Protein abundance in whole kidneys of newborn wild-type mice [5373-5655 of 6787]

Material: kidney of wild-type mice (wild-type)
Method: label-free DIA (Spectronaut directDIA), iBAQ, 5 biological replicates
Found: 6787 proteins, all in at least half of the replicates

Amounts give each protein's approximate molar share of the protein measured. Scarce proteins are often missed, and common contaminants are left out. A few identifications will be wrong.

Egflam (Pikachurin): 2.8 ppm; Gfpt2 (Glutamine--fructose-6-phosphate aminotransferase [isomerizing] 2): 2.8 ppm; Nav1 (Neuron navigator 1): 2.8 ppm; Ttf2 (Transcription termination factor 2): 2.8 ppm; Epc2 (Enhancer of polycomb homolog 2): 2.8 ppm; Rtn1 (Reticulon-1): 2.8 ppm; Traf4 (TNF receptor-associated factor 4): 2.8 ppm; Nr2c1 (Nuclear receptor subfamily 2 group C member 1): 2.8 ppm; Jph2 (Junctophilin-2): 2.8 ppm; Cyp2j11 (Cytochrome P450, family 2, subfamily j, polypeptide 11): 2.8 ppm; Csdc2 (Cold shock domain-containing protein C2): 2.8 ppm; Kcnj10 (ATP-sensitive inward rectifier potassium channel 10): 2.8 ppm; Mafg (Transcription factor MafG): 2.8 ppm; Ldb1 (LIM domain-binding protein 1): 2.8 ppm; Akr1c14 (3-alpha-hydroxysteroid dehydrogenase type 1): 2.8 ppm; Rmdn2 (Regulator of microtubule dynamics protein 2): 2.8 ppm; Txnip (Thioredoxin-interacting protein): 2.8 ppm; Ckap2 (Cytoskeleton-associated protein 2): 2.8 ppm; Znf655 (Zinc finger protein 655): 2.8 ppm; Dennd5b (DENN domain-containing protein 5B): 2.7 ppm; Kdm6b (Lysine-specific demethylase 6B): 2.7 ppm; Nxt2 (NTF2-related export protein 2): 2.7 ppm; Furin (Furin): 2.7 ppm; Snx33 (Sorting nexin-33): 2.7 ppm; Eola1 (Protein EOLA1): 2.7 ppm; Cdca5 (Sororin): 2.7 ppm; Mtx3 (Metaxin): 2.7 ppm; Smg5 (Nonsense-mediated mRNA decay factor SMG5): 2.7 ppm.
Cenpp (Centromere protein P): 2.7 ppm; Irf6 (Interferon regulatory factor 6): 2.7 ppm; Zkscan1 (Zinc finger protein with KRAB and SCAN domains 1): 2.7 ppm; Lifr (Leukemia inhibitory factor receptor): 2.7 ppm; Cenpo (Centromere protein O): 2.7 ppm; Cep97 (Centrosomal protein of 97 kDa): 2.7 ppm; Haus3 (HAUS augmin-like complex subunit 3): 2.7 ppm; Dvl1 (Segment polarity protein dishevelled homolog DVL-1): 2.7 ppm; Scarb1 (Scavenger receptor class B member 1): 2.7 ppm; Mbnl3 (Muscleblind-like protein 3): 2.7 ppm; Znf652 (Zinc finger protein 652): 2.7 ppm; Tecpr1 (Tectonin beta-propeller repeat-containing protein 1): 2.7 ppm; Eif4ebp1 (Eukaryotic translation initiation factor 4E-binding protein 1): 2.7 ppm; Capn7 (Calpain-7): 2.7 ppm; Capn5 (Calpain-5): 2.7 ppm; Castor1 (Cytosolic arginine sensor for mTORC1 subunit 1): 2.7 ppm; Ppp1r13b (Apoptosis-stimulating of p53 protein 1): 2.7 ppm; Zfhx3 (Zinc finger homeobox 3): 2.7 ppm; Rps6ka2 (Ribosomal protein S6 kinase alpha-2): 2.7 ppm; Epc1 (Enhancer of polycomb homolog 1): 2.7 ppm; Myorg (Myogenesis-regulating glycosidase): 2.7 ppm; Dennd5a (DENN domain-containing protein 5A): 2.7 ppm; Eef2kmt (Protein-lysine N-methyltransferase EEF2KMT): 2.7 ppm; Gk5 (Glycerol kinase 5): 2.7 ppm; Mapkap1 (Target of rapamycin complex 2 subunit MAPKAP1): 2.7 ppm; Bicra (BRD4-interacting chromatin-remodeling complex-associated protein): 2.7 ppm; Dcpp3 (Demilune cell and parotid protein 3): 2.7 ppm; Sts (Steryl-sulfatase): 2.7 ppm.
Bspry (B box and SPRY domain-containing protein): 2.6 ppm; Clcn3 (Chloride channel protein): 2.6 ppm; Dpy19l3 (Protein C-mannosyl-transferase DPY19L3): 2.6 ppm; C1qtnf6 (Complement C1q tumor necrosis factor-related protein 6): 2.6 ppm; Nt5c1a (Cytosolic 5'-nucleotidase 1A): 2.6 ppm; Appbp2 (Amyloid protein-binding protein 2): 2.6 ppm; C1qb (Complement C1q subcomponent subunit B): 2.6 ppm; Ttc19 (Tetratricopeptide repeat protein 19, mitochondrial): 2.6 ppm; Chd1 (Chromodomain-helicase-DNA-binding protein 1): 2.6 ppm; Sel1l3 (Protein sel-1 homolog 3): 2.6 ppm; Rapgef6 (Rap guanine nucleotide exchange factor (GEF) 6): 2.6 ppm; Ect2 (Protein ECT2): 2.6 ppm; Usp40 (Ubiquitin carboxyl-terminal hydrolase 40): 2.6 ppm; Frs2 (Fibroblast growth factor receptor substrate 2): 2.6 ppm; B3GNT2 (N-acetyllactosaminide beta-1,3-N-acetylglucosaminyltransferase 2): 2.6 ppm; Peak1 (Inactive tyrosine-protein kinase PEAK1): 2.6 ppm; Ehbp1 (EH domain-binding protein 1): 2.6 ppm; Nubp1 (Cytosolic Fe-S cluster assembly factor NUBP1): 2.6 ppm; Phactr2 (Phosphatase and actin regulator): 2.6 ppm; Ung (Uracil-DNA glycosylase): 2.6 ppm; Bmpr2 (Bone morphogenetic protein receptor type-2): 2.6 ppm; Sco2 (Protein SCO2 homolog, mitochondrial): 2.6 ppm; Mettl2 (tRNA N(3)-cytidine methyltransferase METTL2): 2.6 ppm; Tctn3 (Tectonic-3): 2.6 ppm; Mitd1 (MIT domain-containing protein 1): 2.6 ppm; Fhl2 (Four and a half LIM domains protein 2): 2.6 ppm; Pm20d1 (N-fatty-acyl-amino acid synthase/hydrolase PM20D1): 2.6 ppm; Cpe (Carboxypeptidase E): 2.6 ppm.
Lin52 (Protein lin-52 homolog): 2.6 ppm; Dock4 (Dedicator of cytokinesis protein 4): 2.6 ppm; Bub1b (Mitotic checkpoint serine/threonine-protein kinase BUB1 beta): 2.6 ppm; Cwc25 (Pre-mRNA-splicing factor CWC25 homolog): 2.6 ppm; Crbn (Protein cereblon): 2.6 ppm; Klk1 (Kallikrein-1): 2.6 ppm; Zfyve1 (Zinc finger FYVE domain-containing protein 1): 2.6 ppm; Kcnj8 (ATP-sensitive inward rectifier potassium channel 8): 2.6 ppm; Klf3 (Krueppel-like factor 3): 2.6 ppm; Arhgap29 (Rho GTPase-activating protein 29): 2.6 ppm; Lurap1 (Leucine rich adaptor protein 1): 2.6 ppm; Pus7l (Pseudouridylate synthase PUS7L): 2.6 ppm; Rnft1 (E3 ubiquitin-protein ligase RNFT1): 2.6 ppm; Lzts3 (Leucine zipper putative tumor suppressor 3): 2.6 ppm; Pomgnt1 (Protein O-linked-mannose beta-1,2-N-acetylglucosaminyltransferase 1): 2.6 ppm; Kdm3a (Lysine-specific demethylase 3A): 2.5 ppm; Mterf3 (Transcription termination factor 3, mitochondrial): 2.5 ppm; Arid4a (AT-rich interactive domain-containing protein 4A): 2.5 ppm; Ldhd (Probable D-lactate dehydrogenase, mitochondrial): 2.5 ppm; Serpina10 (Protein Z-dependent protease inhibitor): 2.5 ppm; Sharpin (Sharpin): 2.5 ppm; Mon1b (Vacuolar fusion protein MON1 homolog B): 2.5 ppm; Rab35 (Ras-related protein Rab-35): 2.5 ppm; Kansl3 (KAT8 regulatory NSL complex subunit 3): 2.5 ppm; Dennd2b (DENN domain-containing protein 2B): 2.5 ppm; Pms1 (PMS1 homolog 1, mismatch repair system component): 2.5 ppm; Nckipsd (NCK-interacting protein with SH3 domain): 2.5 ppm; Fanci (Fanconi anemia group I protein homolog): 2.5 ppm.
Mbip (MAP3K12-binding inhibitory protein 1): 2.5 ppm; Cwf19l2 (CWF19-like protein 2): 2.5 ppm; Tcirg1 (V-type proton ATPase subunit a): 2.5 ppm; Cd5l (CD5 antigen-like): 2.5 ppm; Hps6 (BLOC-2 complex member HPS6): 2.5 ppm; C5 (Complement C5): 2.5 ppm; Hmces (Abasic site processing protein HMCES): 2.5 ppm; Fbxo4 (F-box only protein 4): 2.5 ppm; Dalrd3 (DALR anticodon-binding domain-containing protein 3): 2.5 ppm; Mtg2 (Mitochondrial ribosome associated GTPase 2): 2.5 ppm; C8b (Complement component C8 beta chain): 2.5 ppm; Helz (Probable helicase with zinc finger domain): 2.5 ppm; Fbxo10 (F-box only protein 10): 2.5 ppm; Gbp2 (Guanylate-binding protein 2): 2.5 ppm; Mnt (Max-binding protein MNT): 2.5 ppm; C1galt1 (Glycoprotein-N-acetylgalactosamine 3-beta-galactosyltransferase 1): 2.5 ppm; Ttc13 (Tetratricopeptide repeat domain 13): 2.5 ppm; Fem1b (Protein fem-1 homolog B): 2.5 ppm; Trmt10a (tRNA methyltransferase 10 homolog A): 2.5 ppm; Atp11c (Phospholipid-transporting ATPase): 2.5 ppm; Cdca7l (Cell division cycle-associated 7-like protein): 2.5 ppm; Nt5m (5'(3')-deoxyribonucleotidase, mitochondrial): 2.5 ppm; Adgra2 (Adhesion G protein-coupled receptor A2): 2.5 ppm; Rnf113a1 (Ring finger protein 113A1): 2.5 ppm; Depdc7 (DEP domain-containing protein 7): 2.5 ppm; Usp1 (Ubiquitin carboxyl-terminal hydrolase 1): 2.5 ppm; Prelp (Prolargin): 2.5 ppm; Gimap9 (GTPase IMAP family member 9): 2.4 ppm.
Thap4 (Peroxynitrite isomerase THAP4): 2.4 ppm; Kdm4a (Lysine-specific demethylase 4A): 2.4 ppm; Ccdc71l (Coiled-coil domain containing 71 like): 2.4 ppm; Atat1 (Alpha-tubulin N-acetyltransferase 1): 2.4 ppm; Ddb2 (DNA damage-binding protein 2): 2.4 ppm; Gas6 (Growth arrest-specific protein 6): 2.4 ppm; Bcl2l14 (Apoptosis facilitator Bcl-2-like protein 14): 2.4 ppm; Bmp1 (Bone morphogenetic protein 1): 2.4 ppm; Gon4l (GON-4-like protein): 2.4 ppm; Ckap2l (Cytoskeleton-associated protein 2-like): 2.4 ppm; Sde2 (Splicing regulator SDE2): 2.4 ppm; Ift140 (Intraflagellar transport protein 140 homolog): 2.4 ppm; Ttc28 (Tetratricopeptide repeat protein 28): 2.4 ppm; Garem1 (GRB2-associated and regulator of MAPK protein): 2.4 ppm; Dop1b (Protein DOP1B): 2.4 ppm; Hoxd9 (Homeobox protein Hox-D9): 2.4 ppm; Poll (DNA polymerase lambda): 2.4 ppm; Wdr19 (WD repeat-containing protein 19): 2.4 ppm; Plk1 (Serine/threonine-protein kinase PLK1): 2.4 ppm; Mtnd4 (NADH-ubiquinone oxidoreductase chain 4): 2.4 ppm; Rps6ka5 (Ribosomal protein S6 kinase alpha-5): 2.4 ppm; Parp9 (Protein mono-ADP-ribosyltransferase PARP9): 2.4 ppm; Tmem51 (Transmembrane protein 51): 2.4 ppm; Fbxo2 (F-box only protein 2): 2.4 ppm; Tprn (Taperin): 2.4 ppm; Usp2 (Ubiquitin carboxyl-terminal hydrolase 2): 2.4 ppm; Slx4ip (Protein SLX4IP): 2.4 ppm; Cep135 (Centrosomal protein of 135 kDa): 2.4 ppm.
Lrrc8d (Volume-regulated anion channel subunit LRRC8D): 2.4 ppm; Paip2b (Polyadenylate-binding protein-interacting protein 2B): 2.4 ppm; Arhgap42 (Rho GTPase-activating protein 42): 2.4 ppm; Ubxn2b (UBX domain-containing protein 2B): 2.4 ppm; Birc2 (Baculoviral IAP repeat-containing protein 2): 2.4 ppm; Il1rap (Interleukin-1 receptor accessory protein): 2.4 ppm; Gpatch4 (G patch domain-containing protein 4): 2.4 ppm; Zgpat (Zinc finger CCCH-type with G patch domain-containing protein): 2.4 ppm; Ndel1 (Nuclear distribution protein nudE-like 1): 2.4 ppm; Iqcb1 (IQ calmodulin-binding motif-containing protein 1): 2.4 ppm; Epha3 (receptor protein-tyrosine kinase): 2.3 ppm; Ulk3 (Serine/threonine-protein kinase ULK3): 2.3 ppm; Pask (PAS domain-containing serine/threonine-protein kinase): 2.3 ppm; Fbxo33 (F-box only protein 33): 2.3 ppm; Slco2a1 (Solute carrier organic anion transporter family member 2A1): 2.3 ppm; Arg1 (Arginase-1): 2.3 ppm; Clstn1 (Calsyntenin-1): 2.3 ppm; Q91Z58 (Uncharacterized protein C6orf132 homolog): 2.3 ppm; Glcci1 (Glucocorticoid induced transcript 1): 2.3 ppm; Ces2e (Pyrethroid hydrolase Ces2e): 2.3 ppm; Foxo1 (Forkhead box protein O1): 2.3 ppm; Riok3 (Serine/threonine-protein kinase RIO3): 2.3 ppm; Gm11992 (Uncharacterized protein C7orf57 homolog): 2.3 ppm; Daxx (Death domain-associated protein 6): 2.3 ppm; Hgfac (Hepatocyte growth factor activator serine protease): 2.3 ppm; Lats1 (Serine/threonine-protein kinase LATS1): 2.3 ppm; Alg1 (Chitobiosyldiphosphodolichol beta-mannosyltransferase): 2.3 ppm; Fbxw11 (F-box/WD repeat-containing protein 11): 2.3 ppm.
Znf330 (Zinc finger protein 330): 2.3 ppm; Rbks (Ribokinase): 2.3 ppm; Zdhhc3 (Palmitoyltransferase ZDHHC3): 2.3 ppm; Fer (Tyrosine-protein kinase Fer): 2.3 ppm; Rhbdd2 (Rhomboid domain-containing protein 2): 2.3 ppm; Lacc1 (Purine nucleoside phosphorylase LACC1): 2.3 ppm; Ube2q1 (Ubiquitin-conjugating enzyme E2 Q1): 2.3 ppm; Chm (Rab proteins geranylgeranyltransferase component A): 2.3 ppm; Prr15 (Proline-rich protein 15): 2.3 ppm; Ggt5 (Glutathione hydrolase 5 proenzyme): 2.3 ppm; Fam117b (Protein FAM117B): 2.3 ppm; Snx21 (Sorting nexin-21): 2.3 ppm; Rbmx2 (RNA-binding motif protein, X-linked 2): 2.3 ppm; Ppp2r3a (3222402P14Rik protein): 2.3 ppm; Arhgef38 (Rho guanine nucleotide exchange factor 38): 2.3 ppm; Man2a2 (Alpha-mannosidase 2x): 2.3 ppm; Shkbp1 (SH3KBP1-binding protein 1): 2.3 ppm; Syde1 (Synapse defective 1, Rho GTPase, homolog 1 (C. elegans)): 2.3 ppm; Mis18bp1 (Mis18-binding protein 1): 2.3 ppm; 8030462N17Rik (RIKEN cDNA 8030462N17 gene): 2.3 ppm; Scel (Sciellin): 2.3 ppm; Slc7a8 (Large neutral amino acids transporter small subunit 2): 2.3 ppm; Ccer2 (Coiled-coil glutamate-rich protein 2): 2.3 ppm; Nol8 (Nucleolar protein 8): 2.3 ppm; Ryk (Receptor-like tyrosine kinase): 2.2 ppm; Dcaf6 (DDB1- and CUL4-associated factor 6): 2.2 ppm; Pcdh12 (Protocadherin-12): 2.2 ppm; Ncdn (Neurochondrin): 2.2 ppm.
Pomt1 (Protein O-mannosyl-transferase 1): 2.2 ppm; Ctu1 (Cytoplasmic tRNA 2-thiolation protein 1): 2.2 ppm; Cbx2 (Chromobox protein homolog 2): 2.2 ppm; Zscan21 (Zinc finger and SCAN domain-containing protein 21): 2.2 ppm; Dnaja4 (DnaJ homolog subfamily A member 4): 2.2 ppm; Kif18b (Kinesin-like protein KIF18B): 2.2 ppm; Gigyf1 (GRB10-interacting GYF protein 1): 2.2 ppm; Usp22 (Ubiquitin carboxyl-terminal hydrolase 22): 2.2 ppm; Notch2 (Neurogenic locus notch homolog protein 2): 2.2 ppm; Coch (Cochlin): 2.2 ppm; Abhd5 (1-acylglycerol-3-phosphate O-acyltransferase ABHD5): 2.2 ppm; Chd7 (Chromodomain-helicase-DNA-binding protein 7): 2.2 ppm; Trdmt1 (tRNA (cytosine(38)-C(5))-methyltransferase): 2.2 ppm; Pms2 (Mismatch repair endonuclease PMS2): 2.2 ppm; Plxnb1 (Plexin-B1): 2.2 ppm; Wdtc1 (WD and tetratricopeptide repeats protein 1): 2.2 ppm; Nrp2 (Neuropilin-2): 2.2 ppm; Pank3 (Pantothenate kinase 3): 2.2 ppm; Fastkd5 (FAST kinase domains 5): 2.2 ppm; Sav1 (Protein salvador homolog 1): 2.2 ppm; Slc51b (Organic solute transporter subunit beta): 2.2 ppm; Pid1 (PTB-containing, cubilin and LRP1-interacting protein): 2.2 ppm; B3gat3 (Galactosylgalactosylxylosylprotein 3-beta-glucuronosyltransferase 3): 2.2 ppm; Gjb1 (Gap junction beta-1 protein): 2.2 ppm; Tmem231 (Transmembrane protein 231): 2.2 ppm; Polrmt (DNA-directed RNA polymerase, mitochondrial): 2.2 ppm; Fem1aa (Protein fem-1 homolog A-A): 2.2 ppm; Dffb (DNA fragmentation factor subunit beta): 2.2 ppm.
Igfbp5 (Insulin-like growth factor-binding protein 5): 2.2 ppm; Mnd1 (Meiotic nuclear division protein 1 homolog): 2.2 ppm; Mkrn2 (E3 ubiquitin-protein ligase makorin-2): 2.2 ppm; Tmem192 (Transmembrane protein 192): 2.2 ppm; Slc38a2 (Sodium-coupled neutral amino acid symporter 2): 2.2 ppm; Gdap2 (Ganglioside-induced differentiation-associated protein 2): 2.1 ppm; Skp2 (S-phase kinase-associated protein 2): 2.1 ppm; Fam193a (Family with sequence homology 193, member A): 2.1 ppm; Prr15l (Proline-rich protein 15-like protein): 2.1 ppm; Myzap (Myocardial zonula adherens protein): 2.1 ppm; Tanc2 (Protein TANC2): 2.1 ppm; Mtif2 (Translation initiation factor IF-2, mitochondrial): 2.1 ppm; Aldoart2 (Fructose-bisphosphate aldolase): 2.1 ppm; Jag1 (Protein jagged-1): 2.1 ppm; Patz1 (POZ (BTB) and AT hook containing zinc finger 1): 2.1 ppm; Cbs (Cystathionine beta-synthase): 2.1 ppm; Snx24 (Sorting nexin-24): 2.1 ppm; Exosc3 (Exosome complex component RRP40): 2.1 ppm; Fbxo42 (F-box only protein 42): 2.1 ppm; Chsy1 (Chondroitin sulfate synthase 1): 2.1 ppm; Ccdc61 (Centrosomal protein CCDC61): 2.1 ppm; Sipa1l3 (Signal-induced proliferation-associated 1-like protein 3): 2.1 ppm; Tmcc3 (Transmembrane and coiled-coil domain protein 3): 2.1 ppm; Mtmr11 (Myotubularin-related protein 11): 2.1 ppm; Pgap4 (GPI-N-acetylgalactosamine transferase PGAP4): 2.1 ppm; Ntn1 (Netrin-1): 2.1 ppm; Pdss2 (All trans-polyprenyl-diphosphate synthase PDSS2): 2.1 ppm; Tti1 (TELO2-interacting protein 1 homolog): 2.1 ppm.
Srfbp1 (Serum response factor-binding protein 1): 2.1 ppm; Sh3bp5 (SH3 domain-binding protein 5): 2.1 ppm; Cuedc1 (CUE domain-containing protein 1): 2.1 ppm.